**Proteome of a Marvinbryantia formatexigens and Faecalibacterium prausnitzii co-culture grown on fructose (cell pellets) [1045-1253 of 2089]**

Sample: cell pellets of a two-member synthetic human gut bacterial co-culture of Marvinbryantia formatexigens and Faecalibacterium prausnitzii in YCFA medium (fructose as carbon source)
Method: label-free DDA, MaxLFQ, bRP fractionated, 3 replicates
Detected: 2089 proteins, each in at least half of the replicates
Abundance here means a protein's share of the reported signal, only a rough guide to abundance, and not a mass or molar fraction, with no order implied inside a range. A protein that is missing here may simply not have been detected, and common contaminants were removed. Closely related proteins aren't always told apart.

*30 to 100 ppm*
CS1D02G067100.1; CS1D02G101600.1; CS3A02G107800.1; CS3B02G062900.1.cds1; CS4A02G189200.1; CS7B02G148000.1; EET58211.1 (DHHA1 domain protein) from Marvinbryantia formatexigens; EET58240.1 (4-hydroxy-3-methylbut-2-en-1-yl diphosphate synthase) from Marvinbryantia formatexigens; EET58277.1 (family 4 glycosyl hydrolase) from Marvinbryantia formatexigens; EET58387.1 (ABC transporter, ATP-binding protein) from Marvinbryantia formatexigens; EET58413.1 (methionine--tRNA ligase) from Marvinbryantia formatexigens; EET58454.1 (phosphoribosyl-ATP diphosphatase) from Marvinbryantia formatexigens; EET58479.1 (putative phosphoribosylamine--glycine ligase) from Marvinbryantia formatexigens; EET58657.1 (NLPA lipoprotein) from Marvinbryantia formatexigens; EET58668.1 (DJ-1 family protein) from Marvinbryantia formatexigens; EET58680.1 (ATP-dependent Clp protease, ATP-binding subunit ClpX) from Marvinbryantia formatexigens; EET58909.1 (CobB/CobQ-like protein) from Marvinbryantia formatexigens; EET58943.1 (hypothetical protein BRYFOR_09049) from Marvinbryantia formatexigens; EET59177.1 (M42 glutamyl aminopeptidase) from Marvinbryantia formatexigens; EET59253.1 (carbonate dehydratase) from Marvinbryantia formatexigens; EET59377.1 (phenylalanine--tRNA ligase, alpha subunit) from Marvinbryantia formatexigens; EET59609.1 (ABC transporter, ATP-binding protein) from Marvinbryantia formatexigens; EET59611.1 (hypothetical protein BRYFOR_08469) from Marvinbryantia formatexigens.
EET59615.1 (NlpC/P60 family protein) from Marvinbryantia formatexigens; EET59698.1 (glutamate--ammonia ligase, catalytic domain protein) from Marvinbryantia formatexigens; EET59705.1 (hypothetical protein BRYFOR_08321) from Marvinbryantia formatexigens; EET59756.1 (polyamine ABC transporter, ATP-binding protein) from Marvinbryantia formatexigens; EET59944.1 (aminotransferase, class I/II) from Marvinbryantia formatexigens; EET59986.1 (glycosyl hydrolase family 3 N-terminal domain protein) from Marvinbryantia formatexigens; EET60043.1 (methionyl-tRNA formyltransferase) from Marvinbryantia formatexigens; EET60065.1 (UDP-N-acetylmuramoyl-L-alanine--D-glutamate ligase) from Marvinbryantia formatexigens; EET60089.1 (basic membrane protein) from Marvinbryantia formatexigens; EET60125.1 (methionine aminopeptidase, type I) from Marvinbryantia formatexigens; EET60174.1 (UDP-galactopyranose mutase) from Marvinbryantia formatexigens; EET60204.1 (hypothetical protein BRYFOR_07764) from Marvinbryantia formatexigens; EET60212.1 (N-acetyl-gamma-glutamyl-phosphate reductase) from Marvinbryantia formatexigens; EET60495.1 (nucleotide sugar dehydrogenase) from Marvinbryantia formatexigens; EET60528.1 (ACT domain protein) from Marvinbryantia formatexigens; EET60588.1 (hypothetical protein BRYFOR_07406) from Marvinbryantia formatexigens; EET60610.1 (putative UTP--hexose-1-phosphate uridylyltransferase) from Marvinbryantia formatexigens; EET60654.1 (glycosyltransferase, group 2 family protein) from Marvinbryantia formatexigens; EET60657.1 (dTDP-4-dehydrorhamnose 3,5-epimerase) from Marvinbryantia formatexigens; EET60815.1 (hypothetical protein BRYFOR_07278) from Marvinbryantia formatexigens; EET60964.1 (hypothetical protein BRYFOR_07031) from Marvinbryantia formatexigens; EET61121.1 (SH3 domain protein) from Marvinbryantia formatexigens; EET61127.1 (hypothetical protein BRYFOR_06772) from Marvinbryantia formatexigens.
EET61210.1 (class II glutamine amidotransferase) from Marvinbryantia formatexigens; EET61212.1 (pyridine nucleotide-disulfide oxidoreductase) from Marvinbryantia formatexigens; EET61235.1 (HflC protein) from Marvinbryantia formatexigens; EET61446.1 (ABC transporter, permease protein) from Marvinbryantia formatexigens; EET61536.1 (RNA-binding protein, YhbY family) from Marvinbryantia formatexigens; EET61540.1 (heavy metal-associated domain protein) from Marvinbryantia formatexigens; EET61574.1 (methylglyoxal synthase) from Marvinbryantia formatexigens; EET61621.1 (aspartate kinase) from Marvinbryantia formatexigens; EET61622.1 (ABC transporter, ATP-binding protein) from Marvinbryantia formatexigens; EET61625.1 (4Fe-4S binding domain protein) from Marvinbryantia formatexigens; EET61670.1 (2Fe-2S iron-sulfur cluster binding domain protein) from Marvinbryantia formatexigens; EET61684.1 (glycerol-3-phosphate dehydrogenase) from Marvinbryantia formatexigens; EET61696.1 (hypothetical protein BRYFOR_06379) from Marvinbryantia formatexigens; EET61709.1 (fatty acid/phospholipid synthesis protein PlsX) from Marvinbryantia formatexigens; EET61752.1 (O-acetylhomoserine aminocarboxypropyltransferase/cysteine synthase) from Marvinbryantia formatexigens; EET61758.1 (hypothetical protein BRYFOR_06442) from Marvinbryantia formatexigens; EET61774.1 (TIGR00255 family protein) from Marvinbryantia formatexigens; EET61857.1 (diaminopimelate decarboxylase) from Marvinbryantia formatexigens; EET61876.1 (dinitrogenase iron-molybdenum cofactor) from Marvinbryantia formatexigens; EET61947.1 (hypothetical protein BRYFOR_06141) from Marvinbryantia formatexigens; EET62027.1 (PSP1 C-terminal domain protein) from Marvinbryantia formatexigens; EET62074.1 (hypothetical protein BRYFOR_05737) from Marvinbryantia formatexigens; EET62093.1 (shikimate kinase) from Marvinbryantia formatexigens.
EET62153.1 (1,4-alpha-glucan branching enzyme) from Marvinbryantia formatexigens; EET62206.1 (ABC transporter, ATP-binding protein) from Marvinbryantia formatexigens; EET62207.1 (ABC transporter, ATP-binding protein) from Marvinbryantia formatexigens; EET62216.1 (putative cob(I)yrinic acid a,c-diamide adenosyltransferase) from Marvinbryantia formatexigens; EET62235.1 (ATP-dependent metallopeptidase HflB) from Marvinbryantia formatexigens; EET62309.1 (hypothetical protein BRYFOR_05342) from Marvinbryantia formatexigens; EET62350.1 (porphobilinogen synthase) from Marvinbryantia formatexigens; EET62366.1 (hypothetical protein BRYFOR_05399) from Marvinbryantia formatexigens; EET62469.1 (hypothetical protein BRYFOR_05504) from Marvinbryantia formatexigens; EET62494.1 (hypothetical protein BRYFOR_05529) from Marvinbryantia formatexigens; EET62500.1 (glutamine--tRNA ligase) from Marvinbryantia formatexigens; EET62632.1 (transcriptional regulator, LacI family) from Marvinbryantia formatexigens; EET62797.1 (citrate (Si)-synthase) from Marvinbryantia formatexigens; EET62817.1 (glucuronate isomerase) from Marvinbryantia formatexigens; EET62827.1 (glycosyl hydrolase family 3 N-terminal domain protein) from Marvinbryantia formatexigens; EET62906.1 (efflux transporter, RND family, MFP subunit) from Marvinbryantia formatexigens; WP_002575858.1 (helix-turn-helix transcriptional regulator) from Faecalibacterium prausnitzii; WP_005928399.1 (aldo/keto reductase) from Faecalibacterium prausnitzii; WP_005928516.1 (Sapep family Mn(2+)-dependent dipeptidase) from Faecalibacterium prausnitzii; WP_005928686.1 (twin-arginine translocation signal domain-containing protein) from Faecalibacterium prausnitzii; WP_005928799.1 (MBL fold metallo-hydrolase) from Faecalibacterium prausnitzii; WP_005928855.1 (ornithine carbamoyltransferase) from Faecalibacterium prausnitzii; WP_005928866.1 (bifunctional glutamate N-acetyltransferase/amino-acid acetyltransferase ArgJ) from Faecalibacterium prausnitzii.
WP_005928872.1 (argininosuccinate lyase) from Faecalibacterium prausnitzii; WP_005928993.1 (L-serine ammonia-lyase, iron-sulfur-dependent, subunit beta) from Faecalibacterium prausnitzii; WP_005929006.1 (ferrous iron transport protein B) from Faecalibacterium prausnitzii; WP_005929099.1 (NUDIX hydrolase) from Faecalibacterium prausnitzii; WP_005929245.1 (hypothetical protein) from Faecalibacterium prausnitzii; WP_005929262.1 (DEAD/DEAH box helicase) from Faecalibacterium prausnitzii; WP_005929331.1 (flavin reductase family protein) from Faecalibacterium prausnitzii; WP_005929344.1 (DUF4349 domain-containing protein) from Faecalibacterium prausnitzii; WP_005929450.1 (ABC transporter ATP-binding protein) from Faecalibacterium prausnitzii; WP_005929471.1 (phosphoglycerate dehydrogenase) from Faecalibacterium prausnitzii; WP_005929550.1 (toxin-antitoxin system antitoxin component) from Faecalibacterium prausnitzii; WP_005930007.1 (alanine racemase) from Faecalibacterium prausnitzii; WP_005930056.1 (undecaprenyldiphospho-muramoylpentapeptide beta-N-acetylglucosaminyltransferase) from Faecalibacterium prausnitzii; WP_005930633.1 (SAM-dependent DNA methyltransferase) from Faecalibacterium prausnitzii; WP_005931024.1 (M23 family metallopeptidase) from Faecalibacterium prausnitzii; WP_005931038.1 (transcriptional regulator) from Faecalibacterium prausnitzii; WP_005931054.1 (S-ribosylhomocysteine lyase) from Faecalibacterium prausnitzii; WP_005931155.1 (hypothetical protein) from Faecalibacterium prausnitzii; WP_005931199.1 (glutamate racemase) from Faecalibacterium prausnitzii; WP_005931348.1 (ABC transporter ATP-binding protein) from Faecalibacterium prausnitzii; WP_005931562.1 (ATP-dependent zinc metalloprotease FtsH) from Faecalibacterium prausnitzii; WP_005931608.1 (type II restriction endonuclease NgoMIV) from Faecalibacterium prausnitzii; WP_005931641.1 (6-phospho-beta-glucosidase) from Faecalibacterium prausnitzii.
WP_005931892.1 (molybdate ABC transporter substrate-binding protein) from Faecalibacterium prausnitzii; WP_005932030.1 (carboxylesterase family protein) from Faecalibacterium prausnitzii; WP_005932164.1 (Ig domain-containing protein) from Faecalibacterium prausnitzii; WP_005932195.1 (phosphoribosylglycinamide formyltransferase) from Faecalibacterium prausnitzii; WP_005932211.1 (rRNA pseudouridine synthase) from Faecalibacterium prausnitzii; WP_005932324.1 (NfeD family protein) from Faecalibacterium prausnitzii; WP_005932333.1 (cell division protein ZapA) from Faecalibacterium prausnitzii; WP_005932337.1 (U32 family peptidase) from Faecalibacterium prausnitzii; WP_005932370.1 (nitroreductase) from Faecalibacterium prausnitzii; WP_005932703.1 (Stk1 family PASTA domain-containing Ser/Thr kinase) from Faecalibacterium prausnitzii; WP_005932729.1 (pyrroline-5-carboxylate reductase) from Faecalibacterium prausnitzii; WP_005932859.1 (HAD hydrolase-like protein) from Faecalibacterium prausnitzii; WP_005932873.1 (YihA family ribosome biogenesis GTP-binding protein) from Faecalibacterium prausnitzii; WP_005932883.1 (signal recognition particle-docking protein FtsY) from Faecalibacterium prausnitzii; WP_005932885.1 (YhbY family RNA-binding protein); WP_005932914.1 (competence/damage-inducible protein A) from Faecalibacterium prausnitzii; WP_005932970.1 (polyamine aminopropyltransferase) from Faecalibacterium prausnitzii; WP_005933031.1 (PTS sugar transporter subunit IIB) from Faecalibacterium prausnitzii; WP_005933052.1 (TlpA family protein disulfide reductase) from Faecalibacterium prausnitzii; WP_005933079.1 (F0F1 ATP synthase subunit beta) from Faecalibacterium prausnitzii; WP_005933096.1 (4Fe-4S dicluster domain-containing protein) from Faecalibacterium prausnitzii; WP_005933373.1 (RluA family pseudouridine synthase) from Faecalibacterium prausnitzii; WP_005933838.1 (homoserine dehydrogenase) from Faecalibacterium prausnitzii.
WP_005933954.1 (insulinase family protein) from Faecalibacterium prausnitzii; WP_005934091.1 (alpha-glucosidase) from Faecalibacterium prausnitzii; WP_005934168.1 (1-deoxy-D-xylulose-5-phosphate synthase) from Faecalibacterium prausnitzii; WP_005934257.1 from Faecalibacterium prausnitzii; WP_005934334.1 (transcriptional repressor NrdR) from Faecalibacterium prausnitzii; WP_005934357.1 (DUF2344 domain-containing protein) from Faecalibacterium prausnitzii; WP_005934361.1 (polyphosphate kinase 1) from Faecalibacterium prausnitzii; WP_005934386.1 (tRNA (N6-isopentenyl adenosine(37)-C2)-methylthiotransferase MiaB) from Faecalibacterium prausnitzii; WP_005934431.1 (N-acetylmannosamine-6-phosphate 2-epimerase) from Faecalibacterium prausnitzii; WP_005934447.1 (GntR family transcriptional regulator) from Faecalibacterium prausnitzii; WP_005934478.1 (RNA methyltransferase) from Faecalibacterium prausnitzii; WP_005934492.1 (glutamine synthetase) from Faecalibacterium prausnitzii; WP_005934522.1 (hypothetical protein) from Faecalibacterium prausnitzii; WP_005934580.1 (O-acetylhomoserine aminocarboxypropyltransferase/cysteine synthase) from Faecalibacterium prausnitzii; WP_005934594.1 (DUF262 domain-containing protein) from Faecalibacterium prausnitzii; WP_005934692.1 (DEAD/DEAH box helicase) from Faecalibacterium prausnitzii; WP_005934710.1 (alanyl-tRNA editing protein) from Faecalibacterium prausnitzii; WP_005934774.1 (hypothetical protein) from Faecalibacterium prausnitzii; WP_005934810.1 (DNA-3-methyladenine glycosylase I) from Faecalibacterium prausnitzii; WP_005934863.1 (energy-coupling factor transporter ATPase) from Faecalibacterium prausnitzii; WP_005934864.1 (energy-coupling factor transporter ATPase) from Faecalibacterium prausnitzii; WP_005934925.1 (fibronectin/fibrinogen-binding protein) from Faecalibacterium prausnitzii; WP_005934947.1 (glycosyl hydrolase family 88) from Faecalibacterium prausnitzii.
WP_005935028.1 (ABC transporter ATP-binding protein) from Faecalibacterium prausnitzii; WP_005935190.1 (ABC transporter ATP-binding protein) from Faecalibacterium prausnitzii; WP_005935210.1 (hypothetical protein) from Faecalibacterium prausnitzii; WP_005935242.1 (O-acetylhomoserine aminocarboxypropyltransferase/cysteine synthase) from Faecalibacterium prausnitzii; WP_005935340.1 (amino acid ABC transporter permease) from Faecalibacterium prausnitzii; WP_005935348.1 (LacI family transcriptional regulator) from Faecalibacterium prausnitzii; WP_005935416.1 (hypothetical protein) from Faecalibacterium prausnitzii; WP_005935419.1 (hypothetical protein) from Faecalibacterium prausnitzii; WP_005935536.1 (phosphate acyltransferase PlsX) from Faecalibacterium prausnitzii; WP_005935543.1 (type I DNA topoisomerase) from Faecalibacterium prausnitzii; WP_005935603.1 (aminotransferase class I/II-fold pyridoxal phosphate-dependent enzyme) from Faecalibacterium prausnitzii; WP_005936170.1 (rod shape-determining protein) from Faecalibacterium prausnitzii; WP_005936530.1 from Faecalibacterium prausnitzii; WP_005936533.1 (GNAT family N-acetyltransferase) from Faecalibacterium prausnitzii; WP_035393217.1 (HAD family phosphatase) from Faecalibacterium prausnitzii; WP_035393233.1 (stage 0 sporulation family protein) from Faecalibacterium prausnitzii; WP_035393303.1 (dCMP deaminase family protein) from Faecalibacterium prausnitzii; WP_035393327.1 (3-phosphoserine/phosphohydroxythreonine transaminase) from Faecalibacterium prausnitzii; WP_035393437.1 (cadmium ABC transporter ATPase) from Faecalibacterium prausnitzii; WP_035393701.1 (ROK family protein) from Faecalibacterium prausnitzii; WP_035393706.1 (HAD family phosphatase) from Faecalibacterium prausnitzii; WP_035393714.1 (sugar phosphate isomerase/epimerase) from Faecalibacterium prausnitzii; WP_035393907.1 (ATP-binding cassette domain-containing protein) from Faecalibacterium prausnitzii.
WP_035394001.1 (dUTP diphosphatase) from Faecalibacterium prausnitzii; WP_035394417.1 (cysteine hydrolase) from Faecalibacterium prausnitzii; WP_035394446.1 (PhoH family protein) from Faecalibacterium prausnitzii; WP_035394624.1 (heat-inducible transcription repressor HrcA) from Faecalibacterium prausnitzii; WP_035394634.1 (serine dehydratase subunit alpha family protein) from Faecalibacterium prausnitzii; WP_035394648.1 (type 1 glutamine amidotransferase-like domain-containing protein) from Faecalibacterium prausnitzii; WP_035394827.1 (rubrerythrin family protein) from Faecalibacterium prausnitzii; WP_035394831.1 (Ig domain-containing protein) from Faecalibacterium prausnitzii; WP_035395021.1 (sugar kinase) from Faecalibacterium prausnitzii; WP_050762771.1 (hypothetical protein) from Faecalibacterium prausnitzii; WP_050762812.1 (dihydropteroate synthase) from Faecalibacterium prausnitzii; WP_082210781.1 (cell division ATP-binding protein FtsE) from Faecalibacterium prausnitzii; WP_097772201.1 (threonylcarbamoyl-AMP synthase) from Faecalibacterium prausnitzii; WP_097773338.1 (amino acid ABC transporter substrate-binding protein) from Faecalibacterium prausnitzii; WP_099357185.1 (noncanonical pyrimidine nucleotidase, YjjG family) from Faecalibacterium prausnitzii; WP_099357193.1 (molybdopterin dehydrogenase) from Faecalibacterium prausnitzii; WP_099357203.1 (penicillin-binding protein) from Faecalibacterium prausnitzii; WP_099357219.1 (FAD:protein FMN transferase) from Faecalibacterium prausnitzii; WP_099357234.1 (tRNA (N(6)-L-threonylcarbamoyladenosine(37)-C(2))-methylthiotransferase MtaB) from Faecalibacterium prausnitzii; WP_099357235.1 (pyridoxamine kinase) from Faecalibacterium prausnitzii; WP_099357268.1 (hypothetical protein) from Faecalibacterium prausnitzii; WP_099357293.1 (TPM domain-containing protein) from Faecalibacterium prausnitzii; WP_099357299.1 (excinuclease ABC subunit UvrA) from Faecalibacterium prausnitzii.
WP_099357346.1 (GntR family transcriptional regulator) from Faecalibacterium prausnitzii; WP_163397092.1 (hypothetical protein) from Faecalibacterium prausnitzii.